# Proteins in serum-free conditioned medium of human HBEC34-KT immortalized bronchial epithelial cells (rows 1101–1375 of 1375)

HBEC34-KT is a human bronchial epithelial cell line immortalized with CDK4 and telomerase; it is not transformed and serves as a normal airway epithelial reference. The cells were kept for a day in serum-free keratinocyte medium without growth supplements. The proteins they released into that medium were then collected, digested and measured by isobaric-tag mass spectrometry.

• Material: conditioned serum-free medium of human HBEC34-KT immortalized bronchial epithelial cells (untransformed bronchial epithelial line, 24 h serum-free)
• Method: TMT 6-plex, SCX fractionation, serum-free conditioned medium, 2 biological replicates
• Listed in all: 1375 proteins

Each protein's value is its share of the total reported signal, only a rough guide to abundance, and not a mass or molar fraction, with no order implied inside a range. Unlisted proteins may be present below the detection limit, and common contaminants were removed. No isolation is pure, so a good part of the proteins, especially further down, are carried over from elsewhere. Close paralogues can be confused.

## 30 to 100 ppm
Symbol,Accession,Protein name
A2LD1,IPI:IPI00900332.1,AIG2-like domain-containing protein 1
ABCE1,P61221,ATP-binding cassette sub-family E member 1
ABHD14B,Q96IU4,Putative protein-lysine deacylase ABHD14B
ACO2,Q99798,"Aconitate hydratase, mitochondrial"
ADAMTSL4,Q6UY14,ADAMTS-like protein 4
AIDA,Q96BJ3,"Axin interactor, dorsalization-associated protein"
AIFM1,O95831,"Apoptosis-inducing factor 1, mitochondrial"
AP2A1,O95782,AP-2 complex subunit alpha-1
APRT,P07741,Adenine phosphoribosyltransferase
ARSA,P15289,Arylsulfatase A
ATP6AP1,Q15904,V-type proton ATPase subunit S1
B3GNT2,Q9NY97,"N-acetyllactosaminide beta-1,3-N-acetylglucosaminyltransferase 2"
BAIAP2L1,Q9UHR4,BAR/IMD domain-containing adapter protein 2-like 1
BCLAF1,Q9NYF8,Bcl-2-associated transcription factor 1
BGN,P21810,Biglycan
BTF3L4,Q96K17,Transcription factor BTF3 homolog 4
BUD31,P41223,Protein BUD31 homolog
C1orf128,IPI:IPI00015351.2,UPF0424 protein C1orf128
C1orf144,IPI:IPI00470594.1,UPF0485 protein C1orf144
C2orf79,IPI:IPI00430803.3,Uncharacterized protein C2orf79
CARHSP1,Q9Y2V2,Calcium-regulated heat-stable protein 1
CD3EAP,IPI:IPI00012788.1,DNA-directed RNA polymerase I subunit RPA34
CDC42,P60953,Cell division control protein 42 homolog
CDH13,P55290,Cadherin-13
CDH6,P55285,Cadherin-6
CDK4,P11802,Cyclin-dependent kinase 4
CEACAM6,P40199,Cell adhesion molecule CEACAM6
CELSR3,Q9NYQ7,Cadherin EGF LAG seven-pass G-type receptor 3
CHID1,Q9BWS9,Chitinase domain-containing protein 1
CIRBP,Q14011,Cold-inducible RNA-binding protein
COL5A1,P20908,Collagen alpha-1(V) chain
COPS2,P61201,COP9 signalosome complex subunit 2
COPS8,Q99627,COP9 signalosome complex subunit 8
CSNK2A1,P68400,Casein kinase II subunit alpha
CTNNA1,P35221,Catenin alpha-1
CTNND1,O60716,Catenin delta-1
DARS,IPI:IPI00216951.2,"Aspartyl-tRNA synthetase, cytoplasmic"
DCTPP1,Q9H773,dCTP pyrophosphatase 1
DCUN1D1,Q96GG9,DCN1-like protein 1
DDX21,Q9NR30,Nucleolar RNA helicase 2
DDX42,Q86XP3,ATP-dependent RNA helicase DDX42
DHPS,P49366,Deoxyhypusine synthase
DHX15,O43143,ATP-dependent RNA helicase DHX15
DIABLO,Q9NR28,Diablo IAP-binding mitochondrial protein
DKC1,O60832,H/ACA ribonucleoprotein complex subunit DKC1
DLL1,O00548,Delta-like protein 1
DNAJA1,P31689,DnaJ homolog subfamily A member 1
DNAJC7,Q99615,DnaJ homolog subfamily C member 7
DNER,Q8NFT8,Delta and Notch-like epidermal growth factor-related receptor
DNM1L,O00429,Dynamin-1-like protein
DYNC1LI2,O43237,Cytoplasmic dynein 1 light intermediate chain 2
ECHS1,P30084,"Enoyl-CoA hydratase, mitochondrial"
EIF2S2,P20042,Eukaryotic translation initiation factor 2 subunit 2
EIF3K,Q9UBQ5,Eukaryotic translation initiation factor 3 subunit K
EIF3L,Q9Y262,Eukaryotic translation initiation factor 3 subunit L
EPS15,P42566,Epidermal growth factor receptor substrate 15
EPS15L1,Q9UBC2,Epidermal growth factor receptor substrate 15-like 1
ERH,P84090,Enhancer of rudimentary homolog
ETFA,P13804,"Electron transfer flavoprotein subunit alpha, mitochondrial"
FSTL4,Q6MZW2,Follistatin-related protein 4
FTO,Q9C0B1,Alpha-ketoglutarate-dependent dioxygenase FTO
GMPR2,Q9P2T1,GMP reductase 2
GNAI1,P63096,Guanine nucleotide-binding protein G(i) subunit alpha-1
GNB1,P62873,Guanine nucleotide-binding protein G(I)/G(S)/G(T) subunit beta-1
GPR126,IPI:IPI00217481.3,Probable G-protein coupled receptor 126
GTF2F2,P13984,General transcription factor IIF subunit 2
GTF2I,P78347,General transcription factor II-I
H2AFY,IPI:IPI00059366.4,"H2A histone family, member Y isoform 2"
HMBS,P08397,Porphobilinogen deaminase
HMGN1,P05114,Non-histone chromosomal protein HMG-14
HSPB11,IPI:IPI00098827.1,Heat shock protein beta-11
IDE,P14735,Insulin-degrading enzyme
IPI:IPI00883655.1,IPI:IPI00883655.1,Dihydropyrimidinase-like 2 long form
IPO5,O00410,Importin-5
IPO9,Q96P70,Importin-9
KIAA0494,IPI:IPI00006130.3,EF-hand domain-containing protein KIAA0494
KIAA1967,IPI:IPI00182757.1,Protein KIAA1967
KIF5C,O60282,Kinesin heavy chain isoform 5C
KPNA2,P52292,Importin subunit alpha-1
KRT18,P05783,"Keratin, type I cytoskeletal 18"
L1CAM,P32004,Neural cell adhesion molecule L1
LAMB2,P55268,Laminin subunit beta-2
LOC643287,IPI:IPI00737372.1,similar to prothymosin alpha
LSM4,Q9Y4Z0,U6 snRNA-associated Sm-like protein LSm4
LSM6,P62312,U6 snRNA-associated Sm-like protein LSm6
LYPLA1,O75608,Acyl-protein thioesterase 1
LYPLA2,O95372,Acyl-protein thioesterase 2
LZIC,Q8WZA0,Protein LZIC
MAN2B1,O00754,Lysosomal alpha-mannosidase
MAP2K1,Q02750,Dual specificity mitogen-activated protein kinase kinase 1
MAPRE3,Q9UPY8,Microtubule-associated protein RP/EB family member 3
MCM2,P49736,DNA replication licensing factor MCM2
MCM4,P33991,DNA replication licensing factor MCM4
METAP2,P50579,Methionine aminopeptidase 2
MIF,P14174,Macrophage migration inhibitory factor
MINPP1,Q9UNW1,Multiple inositol polyphosphate phosphatase 1
MRI1,Q9BV20,Methylthioribose-1-phosphate isomerase
MTA2,O94776,Metastasis-associated protein MTA2
MTHFD1,P11586,"C-1-tetrahydrofolate synthase, cytoplasmic"
NAGK,Q9UJ70,N-acetyl-D-glucosamine kinase
NAP1L1,P55209,Nucleosome assembly protein 1-like 1
NDRG3,Q9UGV2,Protein NDRG3
NECAP2,Q9NVZ3,Adaptin ear-binding coat-associated protein 2
NID2,Q14112,Nidogen-2
NIF3L1,Q9GZT8,NIF3-like protein 1
NLGN1,Q8N2Q7,Neuroligin-1
NPTN,Q9Y639,Neuroplastin
NPTXR,O95502,Neuronal pentraxin receptor
NSUN2,Q08J23,RNA cytosine C(5)-methyltransferase NSUN2
NT5C,Q8TCD5,"5'(3')-deoxyribonucleotidase, cytosolic type"
NT5DC1,Q5TFE4,5'-nucleotidase domain-containing protein 1
NT5E,P21589,5'-nucleotidase
NUDT3,O95989,Diphosphoinositol polyphosphate phosphohydrolase 1
OAT,P04181,"Ornithine aminotransferase, mitochondrial"
OS9,Q13438,Protein OS-9
PAF1,Q8N7H5,RNA polymerase II-associated factor 1 homolog
PAFAH1B2,P68402,Platelet-activating factor acetylhydrolase IB subunit alpha2
PAIP1,Q9H074,Polyadenylate-binding protein-interacting protein 1
PCBD1,P61457,Pterin-4-alpha-carbinolamine dehydratase
PCOLCE,Q15113,Procollagen C-endopeptidase enhancer 1
PDCL3,Q9H2J4,Phosducin-like protein 3
PDHA1,P08559,"Pyruvate dehydrogenase E1 component subunit alpha, somatic form, mitochondrial"
PGRMC1,O00264,Membrane-associated progesterone receptor component 1
PIN1,Q13526,Peptidyl-prolyl cis-trans isomerase NIMA-interacting 1
PITPNA,Q00169,Phosphatidylinositol transfer protein alpha isoform
POLR2E,P19388,"DNA-directed RNA polymerases I, II, and III subunit RPABC1"
PPIE,Q9UNP9,Peptidyl-prolyl cis-trans isomerase E
PPIF,P30405,"Peptidyl-prolyl cis-trans isomerase F, mitochondrial"
PPM1A,P35813,Protein phosphatase 1A
PPP1R7,Q15435,Protein phosphatase 1 regulatory subunit 7
PPP4R1,Q8TF05,Serine/threonine-protein phosphatase 4 regulatory subunit 1
PPP6C,O00743,Serine/threonine-protein phosphatase 6 catalytic subunit
PRKDC,P78527,DNA-dependent protein kinase catalytic subunit
PROM1,O43490,Prominin-1
PROS1,P07225,Vitamin K-dependent protein S
PSMB2,P49721,Proteasome subunit beta type-2
PSMB4,P28070,Proteasome subunit beta type-4
PSMD10,O75832,26S proteasome non-ATPase regulatory subunit 10
PSMD7,P51665,26S proteasome non-ATPase regulatory subunit 7
PTPRG,P23470,Receptor-type tyrosine-protein phosphatase gamma
PTPRU,Q92729,Receptor-type tyrosine-protein phosphatase U
PURB,Q96QR8,Transcriptional regulator protein Pur-beta
QDPR,P09417,Dihydropteridine reductase
RAB2A,P61019,Ras-related protein Rab-2A
RANBP3,Q9H6Z4,Ran-binding protein 3
RBBP7,Q16576,Histone-binding protein RBBP7
RBM3,P98179,RNA-binding protein 3
RHOA,P61586,Transforming protein RhoA
RHOB,P62745,Rho-related GTP-binding protein RhoB
RP2,O75695,Protein XRP2
RPA2,P15927,Replication protein A 32 kDa subunit
RPL11,P62913,Large ribosomal subunit protein uL5
RPL18A,Q02543,Large ribosomal subunit protein eL20
RPL22,P35268,Large ribosomal subunit protein eL22
RPL23,P62829,Large ribosomal subunit protein uL14
RPL27A,P46776,Large ribosomal subunit protein uL15
RPL36A/HNRNPH2,P83881,Large ribosomal subunit protein eL42
RPL9,P32969,Large ribosomal subunit protein uL6
RPLP1,P05386,Large ribosomal subunit protein P1
RPN1,P04843,Dolichyl-diphosphooligosaccharide--protein glycosyltransferase subunit 1
RPS15,P62841,Small ribosomal subunit protein uS19
RPS26,P62854,Small ribosomal subunit protein eS26
RPS27,P42677,Small ribosomal subunit protein eS27
RPS4X,P62701,"Small ribosomal subunit protein eS4, X isoform"
RRP15,Q9Y3B9,RRP15-like protein
RSU1,Q15404,Ras suppressor protein 1
SAA1/SAA2,P0DJI8,Serum amyloid A-1 protein
SAFB,Q15424,Scaffold attachment factor B1
SEPHS1,P49903,"Selenide, water dikinase 1"
SFRP1,Q8N474,Secreted frizzled-related protein 1
SGCE,O43556,Epsilon-sarcoglycan
SH3BGRL2,Q9UJC5,SH3 domain-binding glutamic acid-rich-like protein 2
SH3GLB2,Q9NR46,Endophilin-B2
SMAP1,Q8IYB5,Stromal membrane-associated protein 1
SMARCE1,Q969G3,SWI/SNF-related matrix-associated actin-dependent regulator of chromatin subfamily E member 1
SMOC2,Q9H3U7,SPARC-related modular calcium-binding protein 2
SNRNP40,Q96DI7,U5 small nuclear ribonucleoprotein 40 kDa protein
SNRPB,P14678,Small nuclear ribonucleoprotein-associated proteins B and B'
SNRPF,P62306,Small nuclear ribonucleoprotein F
SNW1,Q13573,SNW domain-containing protein 1
SNX2,O60749,Sorting nexin-2
SPINT2,O43291,Kunitz-type protease inhibitor 2
SPP1,P10451,Osteopontin
SRRT,Q9BXP5,Serrate RNA effector molecule homolog
STAMBP,O95630,STAM-binding protein
STXBP1,P61764,Syntaxin-binding protein 1
STXBP2,Q15833,Syntaxin-binding protein 2
SUPT4H1,P63272,Transcription elongation factor SPT4
SUPT5H,O00267,Transcription elongation factor SPT5
TCEAL5,Q5H9L2,Transcription elongation factor A protein-like 5
TCEB3,IPI:IPI00018404.4,elongin A
THBS4,P35443,Thrombospondin-4
TLL1,O43897,Tolloid-like protein 1
TOLLIP,Q9H0E2,Toll-interacting protein
TPPP3,Q9BW30,Tubulin polymerization-promoting protein family member 3
TRA2A,Q13595,Transformer-2 protein homolog alpha
TRA2B,P62995,Transformer-2 protein homolog beta
TSTA3,IPI:IPI00014361.1,GDP-L-fucose synthetase
TTYH3,Q9C0H2,Protein tweety homolog 3
TUFM,P49411,"Elongation factor Tu, mitochondrial"
UBA3,Q8TBC4,NEDD8-activating enzyme E1 catalytic subunit
UBE2D2,P62837,Ubiquitin-conjugating enzyme E2 D2
UBE2S,Q16763,Ubiquitin-conjugating enzyme E2 S
UBQLN1,Q9UMX0,Ubiquilin-1
UBQLN4,Q9NRR5,Ubiquilin-4
UBTF,P17480,Nucleolar transcription factor 1
UBXN1,Q04323,UBX domain-containing protein 1
UFC1,Q9Y3C8,Ubiquitin-fold modifier-conjugating enzyme 1
UFM1,P61960,Ubiquitin-fold modifier 1
UGCGL1,IPI:IPI00024466.2,UDP-glucose:glycoprotein glucosyltransferase 1
USP7,Q93009,Ubiquitin carboxyl-terminal hydrolase 7
VAPA,Q9P0L0,Vesicle-associated membrane protein-associated protein A
VNN1,O95497,Pantetheinase
VPS28,Q9UK41,Vacuolar protein sorting-associated protein 28 homolog
VTA1,Q9NP79,Vacuolar protein sorting-associated protein VTA1 homolog
WBP11,Q9Y2W2,WW domain-binding protein 11
WDR5,P61964,WD repeat-containing protein 5
YES1,P07947,Tyrosine-protein kinase Yes
ZNF548,Q8NEK5,Zinc finger protein 548

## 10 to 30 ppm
Gene,Accession,Description
ANKMY2,Q8IV38,Ankyrin repeat and MYND domain-containing protein 2
C12orf5,IPI:IPI00006907.1,"Probable fructose-2,6-bisphosphatase TIGAR"
C1QBP,Q07021,"Complement component 1 Q subcomponent-binding protein, mitochondrial"
C21orf59,IPI:IPI00025710.1,Uncharacterized protein C21orf59
DAZAP1,Q96EP5,DAZ-associated protein 1
DHX38,Q92620,Pre-mRNA-splicing factor ATP-dependent RNA helicase PRP16
DLG1,Q12959,Disks large homolog 1
DNAJC3,Q13217,DnaJ homolog subfamily C member 3
DTD1/HARS2,Q8TEA8,D-aminoacyl-tRNA deacylase 1
EFNA5,P52803,Ephrin-A5
EIF3E,P60228,Eukaryotic translation initiation factor 3 subunit E
EPRS,IPI:IPI00013452.9,Bifunctional aminoacyl-tRNA synthetase
FIP1L1,Q6UN15,Pre-mRNA 3'-end-processing factor FIP1
FURIN,P09958,Furin
GABARAP,O95166,Gamma-aminobutyric acid receptor-associated protein
GPS1,Q13098,COP9 signalosome complex subunit 1
HDHD2,Q9H0R4,Haloacid dehalogenase-like hydrolase domain-containing protein 2
HGS,O14964,Hepatocyte growth factor-regulated tyrosine kinase substrate
HN1L,IPI:IPI00027397.3,Hematological and neurological expressed 1-like protein
IPI:IPI00383754.1,IPI:IPI00383754.1,Tryptophanyl-tRNA synthetase
IPI:IPI00911047.1,IPI:IPI00911047.1,"cDNA FLJ58131, highly similar to Secretogranin-1"
KPNA3,O00505,Importin subunit alpha-4
LANCL1,O43813,Glutathione S-transferase LANCL1
LIPG,Q9Y5X9,Endothelial lipase
LOC100131813,IPI:IPI00886929.1,similar to hCG2041218
MAGOHB,Q96A72,Protein mago nashi homolog 2
MAPKSP1,IPI:IPI00030919.3,Mitogen-activated protein kinase scaffold protein 1
NCOA5,Q9HCD5,Nuclear receptor coactivator 5
NIT2,Q9NQR4,Omega-amidase NIT2
NRXN1,IPI:IPI00442299.1,Neurexin-1-alpha
OPA1,O60313,"Dynamin-like GTPase OPA1, mitochondrial"
PAK1,Q13153,Serine/threonine-protein kinase PAK 1
PDGFRL,Q15198,Platelet-derived growth factor receptor-like protein
PROSC,IPI:IPI00016346.1,Proline synthetase co-transcribed bacterial homolog protein
PRPF4,O43172,U4/U6 small nuclear ribonucleoprotein Prp4
PSMD6,Q15008,26S proteasome non-ATPase regulatory subunit 6
PURA,Q00577,Transcriptional activator protein Pur-alpha
PWP1,Q13610,Periodic tryptophan protein 1 homolog
QARS,IPI:IPI00026665.2,"cDNA FLJ75085, highly similar to Homo sapiens glutaminyl-tRNA synthetase (QARS), mRNA"
RAB3IP,Q96QF0,Rab-3A-interacting protein
RBM10,IPI:IPI00375731.1,Putative uncharacterized protein DKFZp686E2459
RCC1,P18754,Regulator of chromosome condensation
RPA3,P35244,Replication protein A 14 kDa subunit
RPS20,P60866,Small ribosomal subunit protein uS10
RPS5,P46782,Small ribosomal subunit protein uS7
SEMA4C,Q9C0C4,Semaphorin-4C
SNRNP200,O75643,U5 small nuclear ribonucleoprotein 200 kDa helicase
TGM2,P21980,Protein-glutamine gamma-glutamyltransferase 2
THBS3,P49746,Thrombospondin-3
VPS25,Q9BRG1,Vacuolar protein-sorting-associated protein 25
XPNPEP1,Q9NQW7,Xaa-Pro aminopeptidase 1
XPO1,O14980,Exportin-1

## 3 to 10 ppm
Gene name,Protein id,Name
EXOSC5,Q9NQT4,Exosome complex component RRP46
HNRNPUL2,Q1KMD3,Heterogeneous nuclear ribonucleoprotein U-like protein 2
PICALM,Q13492,Phosphatidylinositol-binding clathrin assembly protein
PTPLAD1,IPI:IPI00008998.3,Protein tyrosine phosphatase-like protein PTPLAD1